TG 16:0_17:0_16:1

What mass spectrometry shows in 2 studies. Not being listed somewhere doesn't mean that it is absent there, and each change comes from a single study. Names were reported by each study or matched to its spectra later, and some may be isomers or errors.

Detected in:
- blood plasma (Homo sapiens) — 1 study
- lung (Mus musculus) — 1 study
- lung (Mus musculus with Mycobacterium tuberculosis) — 1 study

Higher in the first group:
- Alport syndrome vs healthy control — blood plasma of adult human donors — 1.7-fold (n=20)
- diabetic kidney disease vs healthy control — blood plasma of adult human donors — 1.9-fold (n=15)